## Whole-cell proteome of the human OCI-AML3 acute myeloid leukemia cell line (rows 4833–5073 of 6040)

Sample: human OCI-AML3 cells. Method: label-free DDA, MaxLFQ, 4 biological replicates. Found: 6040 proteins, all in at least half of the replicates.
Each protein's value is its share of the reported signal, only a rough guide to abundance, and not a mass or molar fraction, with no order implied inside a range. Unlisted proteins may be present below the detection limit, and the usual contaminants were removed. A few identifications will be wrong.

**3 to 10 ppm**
Acyl-CoA dehydrogenase family member 10 (ACAD10); Acylphosphatase-1 (ACYP1); Beta-adducin (ADD2); Adhesion G protein-coupled receptor E2 (ADGRE2); AF4/FMR2 family member 1 (AFF1); Alpha-aminoadipic semialdehyde dehydrogenase (ALDH7A1); Alpha-1,3/1,6-mannosyltransferase ALG2 (ALG2); E3 ubiquitin-protein ligase AMFR (AMFR); Rho GTPase-activating protein 18 (ARHGAP18); E3 ubiquitin-protein ligase ARIH2 (ARIH2); ADP-ribosylation factor-like protein 15 (ARL15); ADP-ribosylation factor-like protein 2 (ARL2); Cyclic AMP-dependent transcription factor ATF-7 (ATF7); Plasma membrane calcium-transporting ATPase 1 (ATP2B1); V-type proton ATPase 116 kDa subunit a 1 (ATP6V0A1); Beta-1,3-galactosyltransferase 6 (B3GALT6); B-cell CLL/lymphoma 7 protein family member B (BCL7B); Biogenesis of lysosome-related organelles complex 1 subunit 1 (BLOC1S1); BolA-like protein 1 (BOLA1); BLOC-1-related complex subunit 5 (BORCS5); Breast cancer type 1 susceptibility protein (BRCA1); Transcription factor IIIB 90 kDa subunit (BRF1); Breast cancer metastasis-suppressor 1 (BRMS1); Protein Njmu-R1 (C17orf75); Uncharacterized protein C1orf122 (C1orf122); UPF0688 protein C1orf174 (C1orf174).
UPF0669 protein C6orf120 (C6orf120); Caspase activity and apoptosis inhibitor 1 (CAAP1); Calcium/calmodulin-dependent protein kinase kinase 2 (CAMKK2); Caspase recruitment domain-containing protein 6 (CARD6); Caspase-7 (CASP7); Coiled-coil domain-containing protein 91 (CCDC91); Cyclin-L2 (CCNL2); T-cell surface glycoprotein CD4 (CD4); Sororin (CDCA5); Threonylcarbamoyladenosine tRNA methylthiotransferase (CDKAL1); Chromodomain Y-like protein (CDYL); CCAAT/enhancer-binding protein delta (CEBPD); Centromere protein U (CENPU); Centromere protein V (CENPV); Small ribosomal subunit protein mS37 (CHCHD1); Inhibitor of nuclear factor kappa-B kinase subunit alpha (CHUK); Cip1-interacting zinc finger protein (CIZ1); CLK4-associating serine/arginine rich protein (CLASRP); Citramalyl-CoA lyase, mitochondrial (CLYBL); CCR4-NOT transcription complex subunit 6-like (CNOT6L); COMM domain-containing protein 7 (COMMD7); Protein disulfide isomerase CRELD1 (CRELD1); Cysteine and glycine-rich protein 3 (CSRP3); Cytoplasmic tRNA 2-thiolation protein 2 (CTU2); CWF19-like protein 2 (CWF19L2); Putative hydrolase DDAH2 (DDAH2).
Triacylglycerol hydrolase DDHD2 (DDHD2); ATP-dependent DNA helicase DDX11 (DDX11); Peroxisomal 2,4-dienoyl-CoA reductase [(3E)-enoyl-CoA-producing] (DECR2); Probable ATP-dependent RNA helicase DHX40 (DHX40); Dystrobrevin alpha (DTNA); Dysbindin (DTNBP1); Dymeclin (DYM); Elongation factor 1-alpha 2 (EEF1A2); Epithelial membrane protein 3 (EMP3); Junctional adhesion molecule A (F11R); Protein FAM234A (FAM234A); Probable fibrosin-1 (FBRS); FK506-binding protein-like (FKBPL); Forkhead box protein P4 (FOXP4); 40S small subunit processome assembly factor 1 (FSAF1); N-acetylgalactosaminyltransferase 7 (GALNT7); FAD-linked sulfhydryl oxidase ALR (GFER); Glycosylated lysosomal membrane protein (GLMP); Glycosyltransferase 8 domain-containing protein 1 (GLT8D1); Golgin subfamily A member 7 (GOLGA7); G patch domain-containing protein 1 (GPATCH1); Glycerophosphocholine phosphodiesterase GPCPD1 (GPCPD1); Transcription initiation factor IIA subunit 1 (GTF2A1); Serine/threonine-protein kinase haspin (HASPIN); Polyamine deacetylase HDAC10 (HDAC10); DNA helicase B (HELB).
HLA class I histocompatibility antigen, alpha chain E (HLA-E); 3-hydroxy-3-methylglutaryl-coenzyme A reductase (HMGCR); HCLS1-binding protein 3 (HS1BP3); Voltage-gated hydrogen channel 1 (HVCN1); Interferon-related developmental regulator 2 (IFRD2); Inhibitor of nuclear factor kappa-B kinase subunit epsilon (IKBKE); Inositol polyphosphate-4-phosphatase type I A (INPP4A); Protein ITPRID2 (ITPRID2); KAT8 regulatory NSL complex subunit 3 (KANSL3); Lysine-specific demethylase 3A (KDM3A); Lysine-specific demethylase 4A (KDM4A); Kinase D-interacting substrate of 220 kDa (KIDINS220); Kinesin light chain 4 (KLC4); Krueppel-like factor 16 (KLF16); Small kinetochore-associated protein (KNSTRN); Linker for activation of T-cells family member 1 (LAT); Leukocyte receptor cluster member 8 (LENG8); Leucine-rich repeat and calponin homology domain-containing protein 1 (LRCH1); Repressor of RNA polymerase III transcription MAF1 homolog (MAF1); Mitogen-activated protein kinase kinase kinase kinase 1 (MAP4K1); Ensconsin (MAP7); Mitogen-activated protein kinase 8 (MAPK8/MAPK10); Microtubule-associated serine/threonine-protein kinase 3 (MAST3); Methyl-CpG-binding domain protein 1 (MBD1); MAPK regulated corepressor interacting protein 2 (MCRIP2); Mediator of RNA polymerase II transcription subunit 9 (MED9).
Menin (MEN1); Migration and invasion enhancer 1 (MIEN1); Allergin-1 (MILR1); MORF4 family-associated protein 1 (MRFAP1); Large ribosomal subunit protein bL35m (MRPL35); E3 ubiquitin-protein ligase MSL2 (MSL2); NADH-ubiquinone oxidoreductase chain 1 (MT-ND1); Mitochondrial ribosome-associated GTPase 1 (MTG1); Methenyltetrahydrofolate synthase domain-containing protein (MTHFSD); Translation initiation factor IF-3, mitochondrial (MTIF3); Multivesicular body subunit 12A (MVB12A); Mevalonate kinase (MVK); Myosin-7B (MYH7B); Myosin light chain 6B (MYL6B); Mitotic-spindle organizing protein 2A (MZT2A); N-alpha-acetyltransferase 16, NatA auxiliary subunit (NAA16); NAD kinase (NADK); Baculoviral IAP repeat-containing protein 1 (NAIP); Cytoplasmic protein NCK2 (NCK2); E3 ubiquitin-protein ligase NEDD4 (NEDD4); Nuclear envelope integral membrane protein 1 (NEMP1); Neurofibromin (NF1); Merlin (NF2); NF-kappa-B-activating protein (NKAP); NOP protein chaperone 1 (NOPCHAP1); Neurogenic locus notch homolog protein 2 (NOTCH2).
Nuclear respiratory factor 1 (NRF1); Nucleotide triphosphate diphosphatase NUDT15 (NUDT15); Mitochondrial coenzyme A diphosphatase NUDT8 (NUDT8); Origin recognition complex subunit 1 (ORC1); Oxysterol-binding protein-related protein 11 (OSBPL11); PAN2-PAN3 deadenylation complex catalytic subunit PAN2 (PAN2); Probable proline--tRNA ligase, mitochondrial (PARS2); Pterin-4-alpha-carbinolamine dehydratase 2 (PCBD2); Programmed cell death protein 2 (PDCD2); Retinal rod rhodopsin-sensitive cGMP 3',5'-cyclic phosphodiesterase subunit delta (PDE6D); Peroxisomal membrane protein PEX16 (PEX16); Peroxisomal targeting signal 1 receptor (PEX5); Phosphatase and actin regulator 4 (PHACTR4); PHD finger protein 23 (PHF23); Cytoplasmic phosphatidylinositol transfer protein 1 (PITPNC1); DNA-directed RNA polymerase III subunit RPC6 (POLR3F); Proline-rich protein 12 (PRR12); Protein PRRC2B (PRRC2B); Exopolyphosphatase PRUNE1 (PRUNE1); Prostacyclin synthase (PTGIS); Prostaglandin reductase 1 (PTGR1); Peroxisomal membrane protein 2 (PXMP2); Ran-binding protein 10 (RANBP10); RNA-binding protein 45 (RBM45); Retinol dehydrogenase 13 (RDH13); RAB11-binding protein RELCH (RELCH).
RanBP2-like and GRIP domain-containing protein 3 (RGPD3); Regulator of G-protein signaling 14 (RGS14); Antiviral innate immune response receptor RIG-I (RIGI); E3 ubiquitin-protein ligase RNF138 (RNF138); E3 ubiquitin-protein ligase RNF170 (RNF170); Protein S100-A10 (S100A10); Secernin-3 (SCRN3); Sestrin-1 (SESN1); N-sulphoglucosamine sulphohydrolase (SGSH); Sialate O-acetylesterase (SIAE); NAD-dependent protein deacylase sirtuin-6 (SIRT6); SKA complex subunit 1 (SKA1); Ski oncogene (SKI); S-phase kinase-associated protein 2 (SKP2); Zinc transporter 6 (SLC30A6); Zinc transporter ZIP3 (SLC39A3); Zinc transporter ZIP9 (SLC39A9); Y+L amino acid transporter 2 (SLC7A6); SLIT and NTRK-like protein 5 (SLITRK5); Mothers against decapentaplegic homolog 5 (SMAD5); Essential MCU regulator, mitochondrial (SMDT1); Small integral membrane protein 12 (SMIM12); Sorting nexin-15 (SNX15); Sp110 nuclear body protein (SP110); Transcription factor Sp2 (SP2); Protein spinster homolog 1 (SPNS1).
Signal peptide peptidase-like 2A (SPPL2A); SPRY domain-containing protein 3 (SPRYD3); SPRY domain-containing protein 4 (SPRYD4); Protein SSXT (SS18); StAR-related lipid transfer protein 7, mitochondrial (STARD7); Signal transducer and activator of transcription 5A (STAT5A); STING ER exit protein (STEEP1); Syntaxin-10 (STX10); Transcription initiation factor TFIID subunit 12 (TAF12); Transcription initiation factor TFIID subunit 7 (TAF7); Transcription initiation factor TFIID subunit 9 (TAF9); TBC1 domain family member 1 (TBC1D1); TBC1 domain family member 2B (TBC1D2B); TBC1 domain family member 4 (TBC1D4); Tyrosyl-DNA phosphodiesterase 2 (TDP2); Transcription factor Dp-1 (TFDP1); 52 kDa repressor of the inhibitor of the protein kinase (THAP12); Thrombomodulin (THBD); Mitochondrial import inner membrane translocase subunit Tim10 B (TIMM10B); Transmembrane protein 131 (TMEM131); Transmembrane protein 160 (TMEM160); Protein kish-A (TMEM167A); Transmembrane protein 201 (TMEM201); Transmembrane protein 263 (TMEM263); Transmembrane protein 41A (TMEM41A); Mitochondrial import receptor subunit TOM7 homolog (TOMM7).
Quinone oxidoreductase PIG3 (TP53I3); Trafficking protein particle complex subunit 1 (TRAPPC1); E3 ubiquitin-protein ligase TRIM32 (TRIM32); E3 ubiquitin-protein ligase TRIM38 (TRIM38); tRNA dimethylallyltransferase (TRIT1); Pseudouridylate synthase TRUB2, mitochondrial (TRUB2); tRNA-splicing endonuclease subunit Sen34 (TSEN34); Tetratricopeptide repeat protein 19, mitochondrial (TTC19); Tetratricopeptide repeat protein 33 (TTC33); Speckle targeted PIP5K1A-regulated poly(A) polymerase (TUT1); S-adenosyl-L-methionine-dependent tRNA 4-demethylwyosine synthase TYW1 (TYW1/TYW1B); Ubiquitin-conjugating enzyme E2 B (UBE2B); Ubiquinol-cytochrome c reductase complex assembly factor 4 (UQCC4); UDP-glucuronic acid decarboxylase 1 (UXS1); Vacuolar ATPase assembly protein VMA22 (VMA22); Intermembrane lipid transfer protein VPS13B (VPS13B); Vacuolar protein sorting-associated protein 26C (VPS26C); Serine/threonine-protein kinase VRK3 (VRK3); Vesicle transport through interaction with t-SNAREs homolog 1A (VTI1A); WD repeat-containing protein 7 (WDR7); NEDD4-like E3 ubiquitin-protein ligase WWP2 (WWP2); E3 ubiquitin-protein ligase XIAP (XIAP); Xyloside xylosyltransferase 1 (XXYLT1); Transcriptional regulator Kaiso (ZBTB33); Zinc finger CCHC domain-containing protein 17 (ZCCHC17); Abscission/NoCut checkpoint regulator (ZFYVE19).
Zinc finger MIZ domain-containing protein 1 (ZMIZ1); Zinc finger MYND domain-containing protein 11 (ZMYND11); Zinc finger protein 124 (ZNF124); Zinc finger protein 131 (ZNF131); Zinc finger protein 280C (ZNF280C); Zinc finger protein 346 (ZNF346); Zinc finger protein 687 (ZNF687).